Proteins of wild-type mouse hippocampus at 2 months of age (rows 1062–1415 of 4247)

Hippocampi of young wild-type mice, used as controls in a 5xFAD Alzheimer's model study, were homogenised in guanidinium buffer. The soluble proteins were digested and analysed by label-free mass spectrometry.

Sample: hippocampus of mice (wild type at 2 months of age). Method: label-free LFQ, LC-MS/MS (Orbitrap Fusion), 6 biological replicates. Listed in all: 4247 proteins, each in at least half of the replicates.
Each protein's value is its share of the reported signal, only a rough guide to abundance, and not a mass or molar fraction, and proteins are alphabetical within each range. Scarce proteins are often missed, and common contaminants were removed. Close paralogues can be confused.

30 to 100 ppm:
gene_name	protein
Abi2	Abl interactor 2
Ablim2	Actin-binding LIM protein 2
Acaa1a	3-ketoacyl-CoA thiolase A, peroxisomal
Acad9	Complex I assembly factor ACAD9, mitochondrial
Acadvl	Very long-chain specific acyl-CoA dehydrogenase, mitochondrial
Aco1	Cytoplasmic aconitate hydratase
Acot2	Acyl-coenzyme A thioesterase 2, mitochondrial
Acot9	Acyl-coenzyme A thioesterase 9, mitochondrial
Acsf2	Medium-chain acyl-CoA ligase ACSF2, mitochondrial
Actr10	Actin-related protein 10
Adam23	Disintegrin and metalloproteinase domain-containing protein 23
Adap1	ArfGAP with dual PH domains 1
Adcy9	Adenylate cyclase type 9
Adgrl3	Adhesion G protein-coupled receptor L3
Afg3l2	Mitochondrial inner membrane m-AAA protease component AFG3L2
Agap3	Arf-GAP with GTPase, ANK repeat and PH domain-containing protein 3
Agl	Glycogen debranching enzyme
Ahcyl2	Putative adenosylhomocysteinase 3
Aifm1	Apoptosis-inducing factor 1, mitochondrial
Ak3	GTP:AMP phosphotransferase AK3, mitochondrial
Aldh9a1	4-trimethylaminobutyraldehyde dehydrogenase
Ap1m1	AP-1 complex subunit mu-1
Apoo	MICOS complex subunit Mic26
Arhgef7	Rho guanine nucleotide exchange factor 7
Arl3	ADP-ribosylation factor-like protein 3
Arl6ip5	PRA1 family protein 3
Armc1	Armadillo repeat-containing protein 1
Arrb1	Beta-arrestin-1
Astn1	Astrotactin-1
Atad1	Outer mitochondrial transmembrane helix translocase
Atad3a	ATPase family AAA domain-containing protein 3A
Atox1	Copper transport protein ATOX1
Atp1b3	Sodium/potassium-transporting ATPase subunit beta-3
Atp5mc1/Atp5mc3/Atp5mc2	ATP synthase F(0) complex subunit C1, mitochondrial
Atp5mj	ATP synthase F(0) complex subunit j, mitochondrial
Atp6ap1	V-type proton ATPase subunit S1
Atxn10	Ataxin-10
Banf1	Barrier-to-autointegration factor
Blmh	Bleomycin hydrolase
Bphl	Serine hydrolase BPHL
Brk1	Protein BRICK1
Brsk1	Serine/threonine-protein kinase BRSK1
C2cd2l	Phospholipid transfer protein C2CD2L
Cab39	Calcium-binding protein 39
Cacna2d3	Voltage-dependent calcium channel subunit alpha-2/delta-3
Camk1d	Calcium/calmodulin-dependent protein kinase type 1D
Capn2	Calpain-2 catalytic subunit
Capns1	Calpain small subunit 1
Cenpv	Centromere protein V
Chchd6	MICOS complex subunit Mic25
Clip1	CAP-Gly domain-containing linker protein 1
Clu	Clusterin
Clybl	Citramalyl-CoA lyase, mitochondrial
Cntnap2	Contactin-associated protein-like 2
Copa	Coatomer subunit alpha
Copb1	Coatomer subunit beta
Copg1	Coatomer subunit gamma-1
Cops6	COP9 signalosome complex subunit 6
Cops7a	COP9 signalosome complex subunit 7a
Cpne4	Copine-4
Cryab	Alpha-crystallin B chain
Cryz	Quinone oxidoreductase
Csde1	Cold shock domain-containing protein E1
Csnk2a2	Casein kinase II subunit alpha'
Csnk2b	Casein kinase II subunit beta
Cst3	Cystatin-C
Cstb	Cystatin-B
Cttnbp2	Cortactin-binding protein 2
Cul2	Cullin-2
Cyfip1	Cytoplasmic FMR1-interacting protein 1
Cyria	CYFIP-related Rac1 interactor A
Dars1	Aspartate--tRNA ligase, cytoplasmic
Dclk2	Serine/threonine-protein kinase DCLK2
Ddx17	Probable ATP-dependent RNA helicase DDX17
Ddx6	Probable ATP-dependent RNA helicase DDX6
Dlgap1	Disks large-associated protein 1
Dnajc11	DnaJ homolog subfamily C member 11
Dnpep	Aspartyl aminopeptidase
Dock4	Dedicator of cytokinesis protein 4
Dpp10	Inactive dipeptidyl peptidase 10
Dpy30	Protein dpy-30 homolog
Dync1i1	Cytoplasmic dynein 1 intermediate chain 1
Dync1li2	Cytoplasmic dynein 1 light intermediate chain 2
Eci1	Enoyl-CoA delta isomerase 1, mitochondrial
Eea1	Early endosome antigen 1
Ehd1	EH domain-containing protein 1
Eif1	Eukaryotic translation initiation factor 1
Eif2s1	Eukaryotic translation initiation factor 2 subunit 1
Eif3a	Eukaryotic translation initiation factor 3 subunit A
Eif3f	Eukaryotic translation initiation factor 3 subunit F
Eif3l	Eukaryotic translation initiation factor 3 subunit L
Eif4g1	Eukaryotic translation initiation factor 4 gamma 1
Elavl1	ELAV-like protein 1
Eloc	Elongin-C
Endod1	Endonuclease domain-containing 1 protein
Enpp6	Glycerophosphocholine cholinephosphodiesterase ENPP6
Ensa	Alpha-endosulfine
Epdr1	Mammalian ependymin-related protein 1
Epm2aip1	EPM2A-interacting protein 1
Erlin2	Erlin-2
Erp29	Endoplasmic reticulum resident protein 29
Etfdh	Electron transfer flavoprotein-ubiquinone oxidoreductase, mitochondrial
Faah	Fatty-acid amide hydrolase 1
Fabp7	Fatty acid-binding protein, brain
Fahd2a	Oxaloacetate tautomerase Fahd2a, mitochondrial
Farp1	FERM, ARHGEF and pleckstrin domain-containing protein 1
Farsa	Phenylalanine--tRNA ligase alpha subunit
Farsb	Phenylalanine--tRNA ligase beta subunit
Fbxl16	F-box/LRR-repeat protein 16
Fcgbp	Mucin-2
Fdps	Farnesyl pyrophosphate synthase
Fech	Ferrochelatase, mitochondrial
Fgf12	Fibroblast growth factor 12
Fkbp2	Peptidyl-prolyl cis-trans isomerase FKBP2
Fkbp3	Peptidyl-prolyl cis-trans isomerase FKBP3
Fkbp4	Peptidyl-prolyl cis-trans isomerase FKBP4
Fxyd6	FXYD domain-containing ion transport regulator 6
G3bp2	Ras GTPase-activating protein-binding protein 2
Gabra1	Gamma-aminobutyric acid receptor subunit alpha-1
Gak	Cyclin-G-associated kinase
Get3	ATPase GET3
Ggt7	Glutathione hydrolase 7
Glrx	Glutaredoxin-1
Glrx3	Glutaredoxin-3
Gltp	Glycolipid transfer protein
Gna13	Guanine nucleotide-binding protein subunit alpha-13
Gng3	Guanine nucleotide-binding protein G(I)/G(S)/G(O) subunit gamma-3
Gng7	Guanine nucleotide-binding protein subunit gamma
Gnl1	Guanine nucleotide-binding protein-like 1
Gpx4	Phospholipid hydroperoxide glutathione peroxidase GPX4
Grhpr	Glyoxylate reductase/hydroxypyruvate reductase
Gria3	Glutamate receptor
Grin2a	Glutamate receptor ionotropic, NMDA 2A
Gripap1	GRIP1-associated protein 1
Grk2	Beta-adrenergic receptor kinase 1
Grm2	Metabotropic glutamate receptor 2
Grm5	Metabotropic glutamate receptor 5
Gsk3a	Glycogen synthase kinase-3 alpha
Gsn	Gelsolin
Gsta4	Glutathione S-transferase A4
Gucy1b1	Guanylate cyclase soluble subunit beta-1
Hacd3	Very-long-chain (3R)-3-hydroxyacyl-CoA dehydratase 3
Hars1	Histidine--tRNA ligase, cytoplasmic
Hdgf	Hepatoma-derived growth factor
Hdgfl3	Hepatoma-derived growth factor-related protein 3
Hepacam	Hepatic and glial cell adhesion molecule
Hgs	Hepatocyte growth factor-regulated tyrosine kinase substrate
Hibch	3-hydroxyisobutyryl-CoA hydrolase, mitochondrial
Hmox2	Heme oxygenase 2
Hnrnpab	Heterogeneous nuclear ribonucleoprotein A/B
Hnrnpdl	Heterogeneous nuclear ribonucleoprotein D-like
Hnrnph2	Heterogeneous nuclear ribonucleoprotein H2
Hnrnpll	Heterogeneous nuclear ribonucleoprotein L-like
Htt	Huntingtin
Huwe1	E3 ubiquitin-protein ligase HUWE1
Ilf2	Interleukin enhancer-binding factor 2
Impact	Protein IMPACT
Inpp4a	Inositol polyphosphate-4-phosphatase type I A
Ipo9	Importin-9
Itpr1	Inositol 1,4,5-trisphosphate-gated calcium channel ITPR1
Kalrn	Kalirin
Kcna1	Potassium voltage-gated channel subfamily A member 1
Kctd16	BTB/POZ domain-containing protein KCTD16
Khsrp	Far upstream element-binding protein 2
Kpna3	Importin subunit alpha-4
Kpna6	Importin subunit alpha-7
Kras	GTPase KRas
Lingo1	Leucine-rich repeat and immunoglobulin-like domain-containing nogo receptor-interacting protein 1
Lmnb2	Lamin-B2
Lrrc59	Leucine-rich repeat-containing protein 59
Maob	Amine oxidase [flavin-containing] B
Mapk10	Mitogen-activated protein kinase 10
Mapre1	Microtubule-associated protein RP/EB family member 1
Mecp2	Methyl-CpG-binding protein 2
Mff	Mitochondrial fission factor
Mfn2	Mitofusin-2
Mpi	Mannose-6-phosphate isomerase
mt-Nd2	NADH-ubiquinone oxidoreductase chain 2
Mtch1	Mitochondrial carrier homolog 1
Mtcl3	Microtubule cross-linking factor 3
Mtco1	Cytochrome c oxidase subunit 1
Nckipsd	NCK-interacting protein with SH3 domain
Ncs1	Neuronal calcium sensor 1
Ndufb11	NADH dehydrogenase [ubiquinone] 1 beta subcomplex subunit 11, mitochondrial
Ndufb3	NADH dehydrogenase [ubiquinone] 1 beta subcomplex subunit 3
Ndufb6	NADH dehydrogenase [ubiquinone] 1 beta subcomplex subunit 6
Necab2	N-terminal EF-hand calcium-binding protein 2
Nedd8	Ubiquitin-like protein NEDD8
Nlgn3	Neuroligin-3
Nmt1	Glycylpeptide N-tetradecanoyltransferase 1
Nudc	Nuclear migration protein nudC
Nudt3	Diphosphoinositol polyphosphate phosphohydrolase 1
Numbl	Numb-like protein
Nutf2	Nuclear transport factor 2
Olfm1	Noelin
Osbpl1a	Oxysterol-binding protein-related protein 1
Pck2	Phosphoenolpyruvate carboxykinase [GTP], mitochondrial
Pcyox1	Prenylcysteine oxidase 1
Pdcd5	Programmed cell death protein 5
Pdcd6	Programmed cell death protein 6
Pde1b	Dual specificity calcium/calmodulin-dependent 3',5'-cyclic nucleotide phosphodiesterase 1B
Pex5l	PEX5-related protein
Phpt1	14 kDa phosphohistidine phosphatase
Picalm	Phosphatidylinositol-binding clathrin assembly protein
Pip4k2c	Phosphatidylinositol 5-phosphate 4-kinase type-2 gamma
Plcxd3	PI-PLC X domain-containing protein 3
Pld3	5'-3' exonuclease PLD3
Plpbp	Pyridoxal phosphate homeostasis protein
Plppr4	Phospholipid phosphatase-related protein type 4
Plxna1	Plexin-A1
Por	NADPH--cytochrome P450 reductase
Ppfia2	Liprin-alpha-2
Ppm1a	Protein phosphatase 1A
Ppp1r9a	Neurabin-1
Prepl	Prolyl endopeptidase-like
Prkacb	cAMP-dependent protein kinase catalytic subunit beta
Prkcsh	Glucosidase 2 subunit beta
Prmt1	Protein arginine N-methyltransferase 1
Prpsap2	Phosphoribosyl pyrophosphate synthase-associated protein 2
Prxl2b	Prostamide/prostaglandin F synthase
Psip1	PC4 and SFRS1-interacting protein
Psmb4	Proteasome subunit beta type-4
Psmb7	Proteasome subunit beta type-7
Psmc1	26S proteasome regulatory subunit 4
Psmc6	26S proteasome regulatory subunit 10B
Psmd14	26S proteasome non-ATPase regulatory subunit 14
Psmd4	26S proteasome non-ATPase regulatory subunit 4
Psmd5	26S proteasome non-ATPase regulatory subunit 5
Psmd6	26S proteasome non-ATPase regulatory subunit 6
Psme1	Proteasome activator complex subunit 1
Ptbp2	Polypyrimidine tract-binding protein 2
Ptma	Prothymosin alpha
Ptms	Parathymosin
Ptpra	Receptor-type tyrosine-protein phosphatase alpha
Pvalb	Parvalbumin alpha
Rab18	Ras-related protein Rab-18
Rab21	Ras-related protein Rab-21
Rab3b	Ras-related protein Rab-3B
Rab3gap1	Rab3 GTPase-activating protein catalytic subunit
Rab4b	Ras-related protein Rab-4B
Rabggta	Geranylgeranyl transferase type-2 subunit alpha
Rap1a	Ras-related protein Rap-1A
Rap1gap	Rap1 GTPase-activating protein 1
Rars1	Arginine--tRNA ligase, cytoplasmic
Rbbp9	Serine hydrolase RBBP9
Rbm3	RNA-binding protein 3
Rcn2	Reticulocalbin-2
Rhot1	Mitochondrial Rho GTPase 1
Rida	2-iminobutanoate/2-iminopropanoate deaminase
Rims1	Regulating synaptic membrane exocytosis protein 1
Rnh1	Ribonuclease inhibitor
Rnpep	Aminopeptidase B
Rpl11	Large ribosomal subunit protein uL5
Rpl12	Large ribosomal subunit protein uL11
Rpl13a	Large ribosomal subunit protein uL13
Rpl17	Large ribosomal subunit protein uL22
Rpl18	Large ribosomal subunit protein eL18
Rpl18a	Large ribosomal subunit protein eL20
Rpl19	Large ribosomal subunit protein eL19
Rpl22	Large ribosomal subunit protein eL22
Rpl26	Large ribosomal subunit protein uL24
Rpl27	Large ribosomal subunit protein eL27
Rpl28	Large ribosomal subunit protein eL28
Rpl31	Large ribosomal subunit protein eL31
Rpl8	Large ribosomal subunit protein uL2
Rps10	Small ribosomal subunit protein eS10
Rps14	Small ribosomal subunit protein uS11
Rps15	Small ribosomal subunit protein uS19
Rps15a	Small ribosomal subunit protein uS8
Rps20	Small ribosomal subunit protein uS10
Rps21	Small ribosomal subunit protein eS21
Rps23	Small ribosomal subunit protein uS12
Rps24	Small ribosomal subunit protein eS24
Rps28	Small ribosomal subunit protein eS28
RTRAF	RNA transcription, translation and transport factor protein
Ruvbl1	RuvB-like 1
Sar1a	Small COPII coat GTPase SAR1A
Scg2	Secretogranin-2
Sdhc	Succinate dehydrogenase cytochrome b560 subunit, mitochondrial
Sec14l2	SEC14-like protein 2
Sec22b	Vesicle-trafficking protein SEC22b
Sec23a	Protein transport protein Sec23A
Sec31a	Protein transport protein Sec31A
Septin4	Septin-4
Serbp1	SERPINE1 mRNA-binding protein 1
Serpina3k	Serine protease inhibitor A3K
Serpinb6	Serpin B6
Sgta	Small glutamine-rich tetratricopeptide repeat-containing protein alpha
Sh3bgrl	Adapter Sh3bgrl
Shank3	SH3 and multiple ankyrin repeat domains protein 3
Slc12a2	Solute carrier family 12 member 2
Slc1a4	Neutral amino acid transporter A
Slc24a2	Sodium/potassium/calcium exchanger 2
Slc25a1	Tricarboxylate transport protein, mitochondrial
Slc25a46	Mitochondrial outer membrane protein SLC25A46
Slc30a3	Probable proton-coupled zinc antiporter SLC30A3
Slc7a14	Solute carrier family 7 member 14
Sncg	Gamma-synuclein
Snrpb/Snrpn	Small nuclear ribonucleoprotein-associated protein B
Snrpd3	Small nuclear ribonucleoprotein Sm D3
Snx1	Sorting nexin-1
Snx27	Sorting nexin-27
Sptbn4	Spectrin beta chain
Src	Proto-oncogene tyrosine-protein kinase Src
Sri	Sorcin
Srm	Spermidine synthase
Srsf1	Serine/arginine-rich splicing factor 1
Srsf2	Serine/arginine-rich splicing factor 2
Srsf6	Serine/arginine-rich splicing factor 6
Srsf7	Serine/arginine-rich splicing factor 7
Ssb	Lupus La protein homolog
Stam	Signal transducing adapter molecule 1
Stmn2	Stathmin-2
Strn	Striatin
Stum	Protein stum homolog
Stxbp5	Syntaxin-binding protein 5
Stxbp5l	Syntaxin-binding protein 5-like
Sult4a1	Sulfotransferase 4A1
Syt7	Synaptotagmin-7
Tars1	Threonine--tRNA ligase 1, cytoplasmic
Them4	Acyl-coenzyme A thioesterase THEM4
Timm10	Mitochondrial import inner membrane translocase subunit Tim10
Timm9	Mitochondrial import inner membrane translocase subunit Tim9
Tmed10	Transmembrane emp24 domain-containing protein 10
Tnc	Tenascin
Tnpo2	Transportin-2
Tollip	Toll-interacting protein
Tomm22	Mitochondrial import receptor subunit TOM22 homolog
Tpd52l2	Tumor protein D54
Tpm1	Tropomyosin 1, alpha
Tppp3	Tubulin polymerization-promoting protein family member 3
Trappc12	Trafficking protein particle complex subunit 12
Tsn	Translin
Tspan7	Tetraspanin-7
Tst	Thiosulfate sulfurtransferase
Ttc7b	Tetratricopeptide repeat protein 7B
Txnrd1	Thioredoxin reductase 1, cytoplasmic
Uba2	SUMO-activating enzyme subunit 2
Ube2d3	Ubiquitin-conjugating enzyme E2 D3
Ube2m	NEDD8-conjugating enzyme Ubc12
Ubqln1	Ubiquilin-1
Ubr4	E3 ubiquitin-protein ligase UBR4
Ubxn6	UBX domain-containing protein 6
Uso1	General vesicular transport factor p115
Usp7	Ubiquitin carboxyl-terminal hydrolase 7
Vars1	Valine--tRNA ligase
Vbp1	Prefoldin subunit 3
Vps29	Vacuolar protein sorting-associated protein 29
Vps51	Vacuolar protein sorting-associated protein 51 homolog
Wdr37	WD repeat-containing protein 37
Wdr47	WD repeat-containing protein 47
Wfs1	Wolframin
Xpnpep1	Xaa-Pro aminopeptidase 1
Xpo7	Exportin-7